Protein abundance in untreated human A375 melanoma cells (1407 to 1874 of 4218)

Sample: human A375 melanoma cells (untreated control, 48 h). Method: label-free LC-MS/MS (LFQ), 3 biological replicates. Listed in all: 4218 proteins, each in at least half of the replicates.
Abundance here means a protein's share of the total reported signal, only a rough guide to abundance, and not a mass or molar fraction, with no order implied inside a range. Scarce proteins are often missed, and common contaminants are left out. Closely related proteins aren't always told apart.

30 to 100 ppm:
  AAR2
  ACAA2
  ACACA
  ACADSB
  ACBD3
  ACOT9
  ACP1
  ADI1
  ADNP
  ADRM1
  AFG2A
  AGK
  AHCTF1
  AHCYL1
  AK4
  AKR7A2
  ALDH16A1
  ALDH1B1
  ALDH2
  ALDH3A2
  AP1B1
  AP1M1
  AP3B1
  ARF4
  ARFGAP2
  ARFIP1
  ARID1A
  ARL6IP5
  ARL8B
  ARPC2
  ARPC5
  ARPC5L
  ATAD1
  ATAD3B
  ATG3
  ATL3
  ATP2B1
  ATP5IF1
  ATP5MG
  ATP5MK
  ATP5PB
  ATP6V1C1
  BAG6
  BAX
  BCAS2
  BIRC6
  BRIX1
  BYSL
  C12orf57
  C9orf78
  CAPZA2
  CARM1
  CCAR1
  CCDC12
  CCDC6
  CDC123
  CDC73
  CDH2
  CDK11B
  CDK5
  CEBPZ
  CELF1
  CHCHD2
  CHCHD3
  CHERP
  CHMP4B
  CHTOP
  CISD2
  CKB
  CLIP1
  CLNS1A
  CLPB
  CLTB
  CNBP
  CNN2
  CNOT1
  COG2
  COLGALT1
  COMMD4
  COMMD9
  COPS6
  COX17
  COX6B1
  COX6C
  CPNE1
  CPT2
  CRKL
  CTBP2
  CTR9
  CTSL
  CUL1
  CUL2
  CUL3
  CUX1
  CYFIP1
  CZIB
  DAP3
  DCP1A
  DCTN3
  DDX23
  DDX24
  DDX50
  DDX56
  DECR1
  DENR
  DHX38
  DHX8
  DIDO1
  DNAJA3
  DNAJB11
  DNAJC2
  DNAJC3
  DNAJC9
  DOHH
  DPF2
  DPM1
  DUSP12
  DYNC1I2
  EDC3
  EHD2
  EIF2B1
  EIF2B2
  ELAC2
  ELP1
  EMC1
  EPN1
  EPS15L1
  ERAP1
  ERC1
  EXOC7
  EXOSC3
  EXOSC4
  EXOSC6
  FADD
  FAM162A
  FAM3C
  FAU
  FKBP11
  FKBP2
  FLOT1
  FLOT2
  FOSL1
  GAK
  GAR1
  GATAD2A
  GBA1
  GBE1
  GGCT
  GMFB
  GNPNAT1
  GOLGA3
  GOSR1
  GPKOW
  GPS1
  GRB2
  GRWD1
  GSDMD
  GSR
  GSTK1
  GSTM1
  GSTM3
  GTSF1
  GYG1
  H1-10
  H2AC21
  HDAC1
  HDGFL2
  HEXIM1
  HGS
  HLA-A
  HMGB3
  HSPA14
  IFIT5
  IGF2R
  IK
  IKBIP
  ILK
  IMPA1
  INTS3
  ISG20
  ITGB3
  KIF4A
  KRAS
  KRR1
  L1RE1
  LAMA4
  LAMP1
  LAMTOR5
  LARP4
  LCP1
  LGALS3BP
  LIG3
  LPXN
  LRWD1
  LSM2
  LSM5
  M6PR
  MACROD1
  MAGED2
  MAP1S
  MAPRE2
  MARCKS
  MBD3
  MBNL1
  MCCC2
  ME1
  ME2
  MEMO1
  METTL13
  MIX23
  MLEC
  MOCS3
  MPHOSPH10
  MPI
  MPST
  MRE11
  MRPL44
  MRPS22
  MYH14
  MYO1E
  MYO5A
  MYO9B
  NCAPG
  NCKAP1
  NDRG1
  NDRG3
  NDUFA4
  NDUFAF2
  NDUFS2
  NDUFS3
  NENF
  NFKB2
  NGDN
  NHERF1
  NIF3L1
  NIFK
  NLN
  NOB1
  NOC3L
  NPC2
  NRDC
  NUCKS1
  NUDCD1
  NUDCD3
  NUDT1
  NUFIP2
  NUP133
  NUP153
  NUP188
  NUP88
  NUP98
  NXF1
  OGFOD1
  OGFR
  OGT
  OSTF1
  OTUD6B
  OXSR1
  P3H1
  PABPN1
  PAFAH1B3
  PAGE2/PAGE2B
  PAPSS2
  PARP14
  PDLIM7
  PDP1
  PEPD
  PFN2
  PGAM5
  PGP
  PGRMC1
  PHPT1
  PIGS
  PIN4
  PITPNB
  PKN1
  PLAUR
  PLCG1
  PMM2
  PMVK
  PNPO
  POLA1
  POLD1
  POLDIP3
  POLR2H
  POP1
  POR
  PPAT
  PPIE
  PPM1F
  PPP1CB
  PPP1CC
  PPP2R1B
  PPP4R2
  PPP6R3
  PRAF2
  PRIM2
  PRKCD
  PRP4K
  PRPF40A
  PRPS2
  PRRC2A
  PSMD10
  PTCD1
  PTCD3
  PTPN1
  PTPN23
  PTRH2
  PUM1
  PURA
  PUS1
  PUS7
  PWP1
  PYM1
  QKI
  QRICH1
  RAB13
  RAB2A
  RAB3GAP2
  RANBP3
  RAP1GDS1
  RBM10
  RBM12
  RBM25
  RBM26
  RBM28
  RBX1
  REEP5
  REXO2
  RFC5
  RHOT2
  RIC8A
  RMDN3
  RNPS1
  RPA2
  RPE
  RPL22L1
  RPL36A
  RPL37A
  RPRD2
  RRP1B
  S100A16
  SAFB2
  SAR1B
  SCCPDH
  SDCBP
  SDHB
  SEC11A/SEC11B
  SEC16A
  SEC23A
  SEC24A
  SEC24C
  SEC61A1
  SEC61B
  SEC61G
  SEC63
  SERPINB1
  SETD3
  SF3B5
  SF3B6
  SFXN3
  SHMT1
  SKIC3
  SLC16A1
  SLC25A11
  SLC25A13
  SLC25A24
  SLC26A2
  SLC2A1
  SLC4A1AP
  SLC4A7
  SLC7A5
  SLIRP
  SLTM
  SMAP
  SMARCB1
  SMARCC2
  SMARCD2
  SMG1
  SMNDC1
  SNRPB2
  SNRPC
  SOAT1
  SOX10
  SPART
  SPC24
  SPR
  SPTLC1
  SRGAP2
  SRSF11
  SRSF5
  STAM
  STAT1
  STAT3
  STUB1
  STXBP1
  SUCLG1
  SUMF2
  SUMO2
  SUPT5H
  SURF4
  SVIL
  SYMPK
  TACO1
  TBC1D13
  TBC1D4
  TBL3
  TCERG1
  TECR
  TEX10
  TFAM
  TFB2M
  THOP1
  THUMPD1
  TIAL1
  TIGAR
  TIMM13
  TIMM8A
  TJP1
  TMED9
  TMEM109
  TMEM263
  TMX1
  TNC
  TNKS1BP1
  TNPO3
  TOMM40
  TOP2B
  TP53BP1
  TRIP12
  TRIP6
  TSFM
  TTI1
  TTN
  TUBB2A
  TUBGCP2
  TXLNA
  TXN2
  TXNDC9
  UBA5
  UBE2C
  UBFD1
  UCHL3
  UFD1
  UHRF1
  UQCRB
  USP15
  USP19
  VAPB
  VGF
  VPS28
  VPS45
  VRK1
  WBP11
  WDR36
  WDR43
  YBX3
  YKT6
  YME1L1
  YRDC
  YTHDF2
  YTHDF3
  ZFR
  ZMPSTE24
  ZMYND8
  ZNF622
  ZNRD2
  ZRANB2